# Papola (Poly(A) polymerase alpha), Mus musculus

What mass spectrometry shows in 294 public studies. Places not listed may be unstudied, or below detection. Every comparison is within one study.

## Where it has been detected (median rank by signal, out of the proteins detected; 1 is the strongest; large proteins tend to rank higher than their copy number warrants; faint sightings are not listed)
  B16-F10 cells | #660 of 7400 (1 study)
  embryo head | #870 of 7400 (1 study)
  somites | #1100 of 7500 (1 study)
  anterior presomitic mesoderm | #1100 of 7500 (1 study)
  MIN6 cells | #1200 of 8300 (1 study)
  MutuDC cells | #1100 of 6400 (1 study)
  ML-1 cells | #1100 of 7000 (1 study)
  neocortex | #970 of 5100 (1 study)
  posterior presomitic mesoderm | #1300 of 7400 (1 study)
  B16 cells | #1100 of 5600 (1 study)
  activated B cells | #1400 of 7800 (2 studies)
  spleen B cells | #1300 of 5900 (2 studies, 1200 to 1300)
  T-cell blasts | #1100 of 4100 (1 study)
  bone marrow pro/pre-B cells | #1100 of 4200 (1 study)
  inhibitory forebrain neurons | #1100 of 3800 (1 study)
  blood progenitor cells | #1700 of 8300 (1 study)
  B cells | #1500 of 6800 (2 studies, 1500 to 1600)
  lymph node T cells | #1600 of 7000 (1 study)
  gastruloids | #1300 of 5000 (1 study)
  head | #1500 of 5800 (1 study)
  retinal progenitor cells | #1400 of 4700 (1 study)
  pluripotent stem cells | #1600 of 7000 (1 study)
  peritoneal mast cells | #1400 of 4700 (1 study)
  naive CD4+ T cells | #1300 of 4200 (2 studies, 1200 to 1400)
  LLC cells | #1500 of 5500 (1 study)
  embryo | #1500 of 5700 (1 study)
  cytotoxic T cells | #1600 of 6600 (5 studies, 1100 to 2300)
  CGR8 cells | #1700 of 6000 (1 study)
  embryonic stem cells | #1500 of 5000 (21 studies, middle half 1200 to 1700)
  thymus | #1900 of 7800 (3 studies, 1000 to 2400)
  ovary | #1800 of 6900 (2 studies, 1500 to 2100)
  γδT17 cells | #1700 of 6100 (1 study)
  round spermatids | #1700 of 6100 (2 studies, 1400 to 2000)
  spinal cord stem cell cultures | #1600 of 4900 (1 study)
  CD8+ T cells | #1800 of 6700 (11 studies, middle half 1600 to 2600)
  mast cells | #1800 of 6600 (1 study)
  mini-oocytes | #1800 of 6000 (1 study)
  lineage-negative bone marrow cells | #1500 of 4000 (1 study)
  spermatocytes | #2000 of 7000 (1 study)
  peritoneal exudate cells | #1600 of 4700 (1 study)
  preCFU-E bone marrow progenitors | #1600 of 4400 (1 study)
  granulosa cells | #1300 of 3200 (1 study)
  spinal cord neural stem cells | #1700 of 5400 (1 study)
  preMegE bone marrow progenitors | #1500 of 4200 (1 study)
  activated CD4+ T cells | #1600 of 4600 (2 studies, 1500 to 1700)
  Th2 cells | #2000 of 7200 (2 studies, 1300 to 2700)
  natural killer cells | #1600 of 4600 (1 study)
  CD4+ T cells | #2000 of 7100 (7 studies, 1300 to 2600)
  blood myeloid cells | #1900 of 6000 (1 study)
  spermatogonia | #1900 of 5900 (2 studies, 1600 to 2100)
  glomeruli | #2400 of 9700 (1 study)
  T cells | #1900 of 6100 (3 studies, 1900 to 2300)
  neural progenitor cells | #1700 of 4600 (2 studies, 1400 to 2000)
  muscle satellite cells | #1300 of 2700 (1 study)
  spleen T cells | #1500 of 3300 (1 study)
  testis | #2100 of 6600 (6 studies, 1700 to 2700)
  Ba/F3 cells | #1800 of 4900 (3 studies, 1500 to 1800)
  microglia | #2000 of 6000 (9 studies, middle half 1900 to 2100)
  naive CD8+ T cells | #1800 of 4700 (2 studies, 1600 to 2000)
  AML cells | #2000 of 5600 (1 study)
  lung fibroblasts | #2200 of 7100 (1 study)
  neural stem cells | #1700 of 4000 (3 studies, 1500 to 2100)
  spinal cord macrophages | #2500 of 8400 (1 study)
  pancreatic cancer organoids | #2000 of 5100 (1 study)
  IMG microglial cells | #2400 of 7700 (2 studies, 2300 to 2600)
  BV-2 cells | #2200 of 6200 (3 studies, 1600 to 2600)
  Hoxb8 progenitor cells | #1900 of 4800 (1 study)
  Pfa1 cells | #1800 of 4100 (1 study)
  immortalized macrophages | #2000 of 4900 (1 study)
  induced regulatory T cells | #1800 of 3800 (1 study)
  lung adenocarcinoma cells | #2100 of 5500 (1 study)
  embryonic cerebral cortex | #2200 of 6200 (2 studies, 2100 to 2400)
  pre-B cells | #1600 of 3000 (2 studies, 1400 to 1700)
  NIH-3T3 cells | #2200 of 5700 (5 studies, 1900 to 3200)
  podocytes | #2500 of 7400 (1 study)
  activated splenocytes | #2100 of 5000 (1 study)
  forebrain | #2600 of 7600 (1 study)
  LM3 cells | #2300 of 5800 (1 study)
  marginal zone B cells | #2100 of 4900 (1 study)
  splenic marginal zone B cells | #2100 of 4900 (1 study)
  bone marrow neutrophils | #2000 of 4200 (1 study)
  RAW264.7 cells | #2200 of 5300 (3 studies, 2000 to 3700)
  neuroblastoma tumor | #2800 of 8200 (2 studies, 2200 to 3400)
  Hoxb8-FL cells | #1600 of 2600 (1 study)
  spleen | #2700 of 7500 (9 studies, middle half 2100 to 3000)
  preosteoclasts | #2400 of 5600 (1 study)
  cortical neurons (Mus musculus with West Nile virus) | #2200 of 4800 (1 study)
  pancreas | #2800 of 7900 (1 study)
  blastocyst | #2100 of 4400 (3 studies, 1700 to 2600)
  forearm bone | #2600 of 6400 (1 study)
  muscle stem cells | #2500 of 5800 (2 studies, 2100 to 2900)
  pancreatic islets | #2800 of 7200 (4 studies, 1600 to 3500)
  colon epithelial cells | #2700 of 6800 (3 studies, 2700 to 3300)
  liver endothelial cells | #2100 of 4100 (1 study)
  bone marrow monocytes | #2100 of 4100 (1 study)
  MPC3 cells | #1700 of 2500 (1 study)
  bone marrow | #2900 of 7600 (2 studies)
  femur | #2700 of 6200 (1 study)
  kidney glomerulus | #3200 of 8800 (1 study)
  MH22a cells | #2800 of 6300 (1 study)
  embryonic fibroblasts | #2800 of 6500 (18 studies, middle half 2100 to 3200)
  Th17 cells | #2700 of 6000 (1 study)
  pelvis | #2800 of 6100 (1 study)
  E0771 cells | #2700 of 6000 (1 study)
  lung neutrophils | #2300 of 4200 (1 study)
  mIMCD3 cells | #2700 of 5400 (1 study)
  C2C12 cells | #3100 of 7200 (1 study)
  colon | #3600 of 9400 (2 studies, 3300 to 3800)
  retina | #2800 of 5900 (6 studies, 2000 to 4300)
  iKras PDAC cells | #2600 of 5100 (1 study)
  Hepa 1-6 cells | #3300 of 7800 (1 study)
  tenocytes | #3000 of 6200 (1 study)
  peritoneal macrophages | #3100 of 6800 (1 study)
  hematopoietic progenitor cells | #3100 of 6600 (1 study)
  hepatoma cells | #3600 of 8600 (1 study)
  cortex | #3200 of 6700 (1 study)
  fetal liver HSPCs | #2400 of 3800 (1 study)
  cortical neurons | #2900 of 5500 (5 studies, 2000 to 3100)
  lung | #3300 of 7000 (9 studies, middle half 2600 to 4300)
  AML12 cells | #2600 of 4100 (1 study)
  glomerular endothelial cells | #2500 of 4000 (1 study)
  cultured microglia | #3400 of 7000 (1 study)
  fibroblasts | #3200 of 6400 (2 studies, 2600 to 3800)
  bEnd.3 cells | #3000 of 5300 (2 studies, 2700 to 3300)
  skin fibroblasts | #3000 of 5400 (1 study)
  bone marrow-derived macrophages | #3300 of 6300 (5 studies, 1400 to 3900)
  cortical cultures (Mus musculus with Human alphaherpesvirus 1) | #2700 of 4100 (1 study)
  MEF cells | #3000 of 5100 (1 study)
  splenic red pulp macrophages | #3400 of 6400 (1 study)
  small intestine | #3500 of 6900 (1 study)
  neural retina | #3400 of 6200 (2 studies, 3300 to 3500)
  small cell lung cancer cells | #3300 of 5700 (1 study)
  nucleus pulposus | #2800 of 4300 (1 study)
  intestinal organoids | #3200 of 5300 (2 studies, 2600 to 3800)
  striatum | #4100 of 8800 (1 study)
  J774A.1 cells | #3400 of 5900 (1 study)
  calvaria | #3000 of 4600 (1 study)
  brown adipose tissue | #3600 of 6600 (2 studies, 2800 to 4500)
  stomach | #4000 of 7700 (3 studies, 3800 to 4100)
  immortalized bone marrow-derived macrophages | #3200 of 5100 (3 studies, 990 to 3300)
  cortical cultures | #3000 of 4200 (1 study)
  BMA3.1A7 cells | #3400 of 5500 (1 study)
  liver | #3800 of 6700 (18 studies, middle half 3500 to 4600)
  cardiac outflow tract | #3600 of 6200 (1 study)
  paw skin | #3900 of 6900 (2 studies, 3300 to 4500)
  colon (Mus musculus with Citrobacter rodentium) | #3200 of 4700 (1 study)
  liver sinusoidal endothelial cells | #3800 of 6500 (1 study)
  intestinal epithelial cells | #4000 of 7300 (1 study)
  forebrain excitatory neurons | #3200 of 4700 (1 study)
  large intestine | #4100 of 7300 (1 study)
  kidney | #4100 of 7500 (4 studies, 1700 to 4800)
  brain | #4600 of 9400 (3 studies, 4500 to 5200)
  visceral adipose tissue | #4500 of 8700 (1 study)
  heart | #4000 of 6800 (2 studies, 3700 to 4300)
  cerebellum | #4100 of 6900 (3 studies, 3300 to 4700)
  subcutaneous adipose tissue | #4700 of 8700 (1 study)
  distal colon | #3900 of 6000 (1 study)
  primary myoblasts | #3900 of 6000 (1 study)
  jejunum | #3800 of 5400 (3 studies, 1900 to 5100)
  pancreatic cancer cells | #4300 of 7100 (1 study)
  dorsal root ganglion | #4800 of 8800 (2 studies, 4700 to 4900)
  ileum | #4000 of 6100 (1 study)
  brain endothelial cells | #4400 of 7200 (1 study)
  intestine | #4600 of 7800 (2 studies, 4300 to 4900)
  gonadal white adipocytes | #4600 of 7600 (1 study)
  glomerulus | #4200 of 6300 (3 studies, 3500 to 5000)
  proximal colon | #4100 of 5900 (1 study)
  primary neurons | #5200 of 9200 (1 study)
  adipose tissue | #4400 of 6500 (1 study)
  kidney tubules | #4500 of 6600 (1 study)
  thoracic aorta | #4900 of 7900 (1 study)
  N9 microglia | #4400 of 6300 (1 study)
  thalamus | #5800 of 8800 (1 study)

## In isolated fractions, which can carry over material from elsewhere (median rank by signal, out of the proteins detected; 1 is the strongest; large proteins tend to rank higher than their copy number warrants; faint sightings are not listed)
  liver, extracellular matrix | #320 of 2800 (1 study)
  embryonic stem cells, chromatin | #510 of 5700 (2 studies, 300 to 720)
  bone marrow, cytoplasm | #1500 of 7300 (1 study)
  early differentiated embryonic stem cells, chromatin | #1100 of 4200 (1 study)
  C2C12 cells, cytoplasm | #1800 of 6900 (1 study)
  bone marrow, membranes | #2600 of 8900 (1 study)

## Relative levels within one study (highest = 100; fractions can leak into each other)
  thymus 100, spleen 36
  blastocyst 100, morula 25, 8-cell embryo 20, MII oocytes 18, down to late 1-cell embryo 5
  microglia 100, BV-2 cells 57, cultured microglia 27
  paw skin 100, dorsal spinal cord 66, dorsal root ganglion 52, sciatic nerve 19
  fractions of neural stem cells: cytosol 100, whole 76, nucleus 26
  fractions of 4T1 cells: small extracellular vesicles 100, large extracellular vesicles 74, blebbisomes 44, 2800 g pellet 39

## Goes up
  8-cell embryo vs 4-cell embryo — mouse oocytes and preimplantation embryos — 2.5-fold (n=3)
  blastocyst vs full-grown oocyte — blastocysts from C57BL/6J female x PWK/PhJ male mice, cultured in vitro from 8-cell embryos vs full-grown oocytes of C57BL/6J female mice — quantified only in Blastocyst (n=2)
  4F mini-oocytes (day 21) vs in vivo fully grown oocytes — oocyte-like cells (mini-oocytes) induced in culture from mouse embryonic stem cells vs fully grown oocytes collected from ovaries of mice — 4.8-fold (n=3)
  8F mini-oocytes (day 21) vs in vivo fully grown oocytes — oocyte-like cells (mini-oocytes) induced in culture from mouse embryonic stem cells vs fully grown oocytes collected from ovaries of mice — 3.8-fold (n=3)
  zygotene vs leptotene spermatocytes — sorted male germ cells from mouse testis — 1.7-fold (n=3)

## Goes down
  4 weeks vs 1 week of age — brain of C57BL/6J mice — 2-fold (n=9)
  ZNG1 mutant vs wild type, both with Beng50 — cultured mouse cells with mutant ZNG1 vs cultured mouse cells with wild-type ZNG1 — 1.9-fold (n=4)
  Usp30 knockout vs wild type, both restimulated with anti-CD3 for 4.5 h plus cycloheximide — in vitro activated cytotoxic T lymphocytes from mouse, maintained in IL-2 — 1.8-fold (n=4)
  CYLD-deficient vs wild-type, day 3 of reprogramming — mouse embryonic fibroblasts and early iPSC colonies during reprogramming with Yamanaka factors — 1.7-fold (n=3)
  CYLD-deficient vs wild-type, day 4 of reprogramming — mouse embryonic fibroblasts and early iPSC colonies during reprogramming with Yamanaka factors — 1.6-fold (n=3)
  CMTR1 conditional knockout (Emx1-Cre) vs wild type — hippocampus of 10-week-old male mice — 1.6-fold (n=4)
  day 4 neutrophils vs day 0 progenitors, control cells — neutrophils differentiated from mouse Hoxb8 cells for 4 days vs mouse Hoxb8 cell-derived progenitors, before differentiation — 1.8-fold (n=3)
  Pam3CSK4 (100 ng/mL, 6 h) vs untreated — immortalized bone-marrow-derived macrophages from mice — 1.7-fold (n=3)
  extracellular Kdo2-lipid A (1 ng/mL, 24 h) vs untreated — immortalized bone-marrow-derived macrophages from mice — 1.9-fold (n=3)
  transfected Kdo2-lipid A (1 ng/mL, 24 h) vs untreated — immortalized bone-marrow-derived macrophages from mice — 2.1-fold (n=3)
  Pam3CSK4 priming then transfected Kdo2-lipid A vs untreated — immortalized bone-marrow-derived macrophages from mice — 2.3-fold (n=3)
  Pam3CSK4 priming then transfected lipid IVa vs untreated — immortalized bone-marrow-derived macrophages from mice — 2.1-fold (n=3)
  4 weeks vs 1 week of age — kidney of C57BL/6J mice — 2.4-fold (n=10)
  IL-4 and IL-33 vs untreated — cultured primary mouse mast cells — 1.8-fold (n=4)
  IgE, IL-4 and IL-33 vs untreated — cultured primary mouse mast cells — 2-fold (n=4)
  osmotic stress (sucrose 450 mosm/L, 24 h) vs control medium, both mock transfected — mouse embryonic fibroblast (MEF) cells — 2.9-fold (n=5)
  osmotic stress (sucrose 450 mosm/L, 24 h) vs control medium, both Bpgm knockdown — mouse embryonic fibroblast (MEF) cells — 2.6-fold (n=5)
  Cln3Δex7/8 homozygous vs control, at 12 months of age — acutely isolated (CD11b MACS) microglia from mice — 1.5-fold (n=4)
  postnatal day 15 vs day 10 — oocytes isolated from mouse ovaries — 2.1-fold (n=6)
  postnatal day 21 vs day 15 — oocytes isolated from mouse ovaries — 2.5-fold (n=6)
  beta-cell Vps41 knockout vs floxed control — pancreatic islets of female mice — 1.6-fold (n=3)

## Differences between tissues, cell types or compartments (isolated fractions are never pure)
  Lgr5-high cells vs Lgr5-low cells — Mus musculus — 3.3-fold higher (n=12)
  nucleus vs whole cell input — mouse neural stem cells — 3-fold lower (n=4)
  nucleus vs cytosol — mouse neural stem cells — 3.8-fold lower (n=4)
  podocytes vs endothelial cells — Mus musculus — 1.6-fold lower (n=5)
  epithelial cell-enriched fraction vs whole jejunum tissue — Mus musculus — 2.4-fold higher (n=9)
  TIS vs parental cell lysate — Mus musculus T-cell blasts — 1.8-fold lower (n=3)
  exosomes vs parental cell lysate — Mus musculus T-cell blasts — 6.9-fold lower (n=3)
  exosomes vs parental cell lysate — Mus musculus T-cell blasts — 1.6-fold lower (n=3)
  thymus vs spleen — Mus musculus — 2.4-fold higher (n=3)

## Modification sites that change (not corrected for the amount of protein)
  S509 phosphorylation (Q61183): JAK2 V617F vs wild-type JAK2, both untreated — mouse Ba/F3 pro-B cells expressing JAK2 — 2.4-fold lower (n=4)
  S545 phosphorylation (Q61183): JAK2 V617F vs wild-type JAK2, both untreated — mouse Ba/F3 pro-B cells expressing JAK2 — 1.6-fold lower (n=4)
  S625 phosphorylation (Q61183): 32 °C vs 37 °C, both in 350 mOsm/l medium — quiescent primary lung fibroblasts from mice, grown to confluence in culture — 1.5-fold lower (n=2)
  S648 phosphorylation (Q61183): day 3 vs day 1 after plating, wild-type Erk1 — mouse NIH3T3 cell clones stably expressing human Erk1 — 4.2-fold higher (n=3)
  S648 and/or S654 phosphorylation (Q61183): JAK2 V617F vs wild-type JAK2, both untreated — mouse Ba/F3 pro-B cells expressing JAK2 — quantified only in V617F untreated (n=4)